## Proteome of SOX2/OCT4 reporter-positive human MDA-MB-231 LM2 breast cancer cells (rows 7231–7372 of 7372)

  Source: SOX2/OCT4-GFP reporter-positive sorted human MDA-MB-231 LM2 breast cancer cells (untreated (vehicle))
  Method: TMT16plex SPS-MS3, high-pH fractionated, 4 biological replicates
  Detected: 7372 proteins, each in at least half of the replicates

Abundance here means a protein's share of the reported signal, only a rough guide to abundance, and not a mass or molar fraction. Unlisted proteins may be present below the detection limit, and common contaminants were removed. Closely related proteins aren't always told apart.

  CLK4 protein (CLK4)	3.5 ppm
  E3 ubiquitin-protein ligase TTC3 (TTC3)	3.5 ppm
  Lymphocyte antigen 6K (LY6K)	3.4 ppm
  Serine/threonine-protein kinase 11-interacting protein (STK11IP)	3.4 ppm
  Uncharacterized protein (TMEM156)	3.4 ppm
  cDNA, FLJ95000, highly similar to Homo sapiens c-mer proto-oncogene tyrosine kinase (MERTK), mRNA (MERTK)	3.4 ppm
  Proline/serine-rich coiled-coil 1, isoform CRA_c (PSRC1)	3.4 ppm
  Testicular secretory protein Li 66 (WDR60)	3.4 ppm
  Iron-sulfur cluster assembly factor IBA57, mitochondrial (IBA57)	3.4 ppm
  Protein phosphatase Slingshot homolog 1 (SSH1)	3.4 ppm
  Histone deacetylase complex subunit SAP30L (SAP30L)	3.4 ppm
  Cyclin-Y (CCNY)	3.4 ppm
  Transcription factor E2F1 (E2F1)	3.4 ppm
  Zinc finger and BTB domain-containing protein 43 (ZBTB43)	3.3 ppm
  Krueppel-like factor 16 (KLF16)	3.3 ppm
  Intraflagellar transport protein 57 homolog (IFT57)	3.3 ppm
  Glucoside xylosyltransferase 2 (GXYLT2)	3.3 ppm
  Ras association domain-containing protein 8 (RASSF8)	3.3 ppm
  Inhibitor of growth protein 5 (ING5)	3.2 ppm
  Mitochondrial import inner membrane translocase subunit Tim29 (TIMM29)	3.2 ppm
  Amyloid-beta A4 precursor protein-binding family A member 1 (APBA1)	3.2 ppm
  R3H domain-containing protein 4 (R3HDM4)	3.2 ppm
  RNA-binding protein 41 (RBM41)	3.2 ppm
  H(+)/Cl(-) exchange transporter 4 (CLCN4)	3.2 ppm
  BTB/POZ domain-containing adapter for CUL3-mediated RhoA degradation protein 1 (KCTD13)	3.2 ppm
  Protein tyrosine phosphatase type IVA, member 1, isoform CRA_a (PTP4A1)	3.2 ppm
  HCG1744452, isoform CRA_a (hCG_1744452)	3.2 ppm
  cDNA FLJ37742 fis, clone BRHIP2022054, highly similar to Transcription factor EB (TFEB)	3.1 ppm
  DDB1- and CUL4-associated factor 15 (DCAF15)	3.1 ppm
  Diacylglycerol kinase (DGKH)	3.1 ppm
  Putative E3 ubiquitin-protein ligase UNKL (UNKL)	3.1 ppm
  Protocadherin gamma-B1 (PCDHGB1)	3.1 ppm
  cDNA FLJ60999, highly similar to Centromere protein I (CENPI)	3.1 ppm
  cDNA FLJ54898, highly similar to Homo sapiens transmembrane protein 41B (TMEM41B), mRNA (TMEM41B)	3.1 ppm
  Chondroitin sulfate synthase 2 (CHPF)	3.1 ppm
  cDNA FLJ50296, highly similar to Homo sapiens mitogen activated protein kinase binding protein 1 (MAPKBP1), mRNA (MAPKBP1)	3 ppm
  HMHA1 protein (HMHA1)	3 ppm
  Purine nucleoside phosphorylase LACC1 (LACC1)	3 ppm
  Phosphatidylinositol-glycan biosynthesis class X protein (PIGX)	3 ppm
  Nucleoside diphosphate kinase (NME6)	3 ppm
  Protein unc-119 homolog A (UNC119)	3 ppm
  CREB-regulated transcription coactivator 3 (CRTC3)	3 ppm
  Alpha-N-acetylglucosaminidase (NAGLU)	3 ppm
  Dynein light chain Tctex-type 1 (DYNLT1)	3 ppm
  Tetraspanin 31, isoform CRA_a (TSPAN31)	3 ppm
  cDNA FLJ55892, highly similar to PAS domain-containing serine/threonine-protein kinase (PASK)	2.9 ppm
  Receptor expression-enhancing protein 4 (REEP4)	2.9 ppm
  NGFI-A-binding protein 2 (NAB2)	2.9 ppm
  cDNA FLJ53906, highly similar to Tubulin beta chain (TUBB2B)	2.9 ppm
  Histone-lysine N-methyltransferase EZH1 (EZH1)	2.9 ppm
  Adiponectin receptor protein 1 (ADIPOR1)	2.9 ppm
  Probable thioesterase PNKD (PNKD)	2.9 ppm
  Fanconi anemia group E protein (FANCE)	2.9 ppm
  Receptor protein-tyrosine kinase (ERBB2)	2.9 ppm
  Ubiquitin carboxyl-terminal hydrolase 53 (USP53)	2.8 ppm
  Mitochondrial glutathione transporter SLC25A40 (SLC25A40)	2.8 ppm
  DPYSL3 protein (DPYSL3)	2.8 ppm
  Apoptosis regulatory protein Siva (SIVA1)	2.8 ppm
  Importin subunit alpha-6 (KPNA5)	2.8 ppm
  E3 ubiquitin-protein ligase SHPRH (SHPRH)	2.8 ppm
  DDB1- and CUL4-associated factor 10 (DCAF10)	2.8 ppm
  DIRC2 protein (DIRC2)	2.8 ppm
  Solute carrier family 39 (Zinc transporter), member 13, isoform CRA_a (SLC39A13)	2.7 ppm
  Dual specificity protein phosphatase 5 (DUSP5)	2.7 ppm
  HCG40889, isoform CRA_b (CFH)	2.7 ppm
  ERO1-like protein beta (ERO1B)	2.7 ppm
  CaM kinase II isoform (O15302)	2.7 ppm
  5-formyltetrahydrofolate cyclo-ligase (MTHFS)	2.7 ppm
  Transmembrane protein 102 (TMEM102)	2.7 ppm
  Glycogen [starch] synthase (GYS2)	2.6 ppm
  Chromosome 15 open reading frame 40 isoform 1 (C15orf40)	2.6 ppm
  Zinc finger protein 746 (ZNF746)	2.6 ppm
  Torsin-2A (TOR2A)	2.6 ppm
  Cytochrome c oxidase subunit NDUFA4 (NDUFA4)	2.6 ppm
  U6 snRNA-associated Sm-like protein LSm5 (LSM5)	2.6 ppm
  Capping protein inhibiting regulator of actin dynamics (KIAA1211)	2.6 ppm
  E3 ubiquitin ligase TRAF3IP2 (TRAF3IP2)	2.5 ppm
  Sestrin-2 (SESN2)	2.5 ppm
  Bromodomain and WD repeat-containing protein 1 (BRWD1)	2.5 ppm
  Solute carrier family 35 member B1 (SLC35B1)	2.5 ppm
  Sharpin (SHARPIN)	2.4 ppm
  U2 small nuclear ribonucleoprotein auxiliary factor 35 kDa subunit-related protein 2 (ZRSR2)	2.4 ppm
  Serine/threonine-protein kinase VRK3 (VRK3)	2.4 ppm
  cDNA FLJ50545, highly similar to Tyrosine-protein phosphatase non-receptor type3 (PTPN3)	2.4 ppm
  TBC1 domain family member 31 (TBC1D31)	2.4 ppm
  Transcriptional enhancer factor TEF-5 (TEAD3)	2.4 ppm
  Epididymis secretory sperm binding protein (A0A384NY87)	2.4 ppm
  cDNA FLJ40869 fis, clone TSTOM2000139 (GEN1)	2.4 ppm
  KANSL3	2.4 ppm
  Zinc finger protein 407 (ZNF407)	2.4 ppm
  DENN domain-containing protein 3 (DENND3)	2.4 ppm
  Neurobeachin-like protein 1 (NBEAL1)	2.3 ppm
  cDNA, FLJ94653, highly similar to Homo sapiens tumor necrosis factor (ligand) superfamily, member 9 (TNFSF9), mRNA (TNFSF9)	2.3 ppm
  Uncharacterized protein C15orf39 (C15orf39)	2.3 ppm
  cDNA FLJ46461 fis, clone THYMU3021586, highly similar to Sterol regulatory element-binding protein 1 (SREBF1)	2.3 ppm
  Ovalbumin upstream promoter-transcription factor I (NR2F1)	2.3 ppm
  Zinc finger protein 784 (ZNF784)	2.2 ppm
  PUS10	2.2 ppm
  FERM, ARHGEF and pleckstrin domain-containing protein 2 (FARP2)	2.2 ppm
  Chromosome 12 open reading frame 48, isoform CRA_a (PARPBP)	2.2 ppm
  Aldehyde dehydrogenase 5 family member A1 isoform C (ALDH5A1)	2.2 ppm
  Ligand-dependent nuclear receptor-interacting factor 1 (LRIF1)	2.1 ppm
  Serine/threonine-protein kinase LMTK2 (LMTK2)	2.1 ppm
  Non-lysosomal glucosylceramidase (GBA2)	2 ppm
  Endoribonuclease ZC3H12A (ZC3H12A)	2 ppm
  TIR domain-containing adapter molecule 1 (TICAM1)	2 ppm
  PCDHB9 protein (PCDHB9)	2 ppm
  [Pyruvate dehydrogenase (acetyl-transferring)] kinase isozyme 3, mitochondrial (PDK3)	2 ppm
  Protein FAM204A (FAM204A)	2 ppm
  Protein FAM89A (FAM89A)	2 ppm
  Dehydrogenase/reductase SDR family member 13 (DHRS13)	2 ppm
  DNA-directed RNA polymerase III subunit RPC7-like (POLR3GL)	2 ppm
  Cytosolic arginine sensor for mTORC1 subunit 2 (CASTOR2)	2 ppm
  Ataxin-3 (ATXN3)	2 ppm
  Melanotransferrin (MELTF)	2 ppm
  E3 ubiquitin-protein ligase makorin-1 (MKRN1)	2 ppm
  Pyruvate kinase (PKLR)	1.9 ppm
  Induced myeloid leukemia cell differentiation protein Mcl-1 (MCL1)	1.9 ppm
  DENN domain-containing protein 5A (DENND5A)	1.9 ppm
  Zinc finger X-chromosomal protein (ZFX)	1.9 ppm
  cDNA FLJ76922, highly similar to Homo sapiens zinc finger protein 272 (ZNF272), mRNA (ZNF460)	1.9 ppm
  Small nuclear ribonucleoprotein-associated protein N (SNRPN)	1.9 ppm
  Nance-Horan syndrome protein (NHS)	1.8 ppm
  Ankyrin repeat and BTB/POZ domain-containing protein 2 (ABTB2)	1.8 ppm
  RE1-silencing transcription factor (REST)	1.8 ppm
  WW domain binding protein 1-like (WBP1L)	1.8 ppm
  Peroxisome proliferative activated receptor, delta, isoform CRA_a (PPARD)	1.8 ppm
  Kelch domain-containing protein 10 (KLHDC10)	1.8 ppm
  Required for excision 1-B domain-containing protein (REX1BD)	1.8 ppm
  V-type proton ATPase subunit a (TCIRG1)	1.8 ppm
  Uncharacterized protein KIAA0930 (KIAA0930)	1.7 ppm
  Galactosylceramidase, isoform CRA_c (GALC)	1.7 ppm
  Xeroderma pigmentosum complementation group C (XPC)	1.6 ppm
  PRA1 family protein (PRAF2)	1.6 ppm
  Limb region 1 protein homolog (LMBR1)	1.5 ppm
  G patch domain-containing protein 2-like (GPATCH2L)	1.5 ppm
  cDNA FLJ52075, moderately similar to Mus musculus SPT2, Suppressor of Ty, domain containing 1, mRNA (SPTY2D1)	1.5 ppm
  Chloride intracellular channel protein 3 (CLIC3)	1.5 ppm
  Zinc finger homeobox protein 4 (ZFHX4)	1.4 ppm
  Uncharacterized protein DKFZp686N1969 (ARHGEF5)	1.3 ppm
  Uncharacterized protein C19orf47 (C19orf47)	1.3 ppm
  Ras-related protein Rab-20 (RAB20)	1 ppm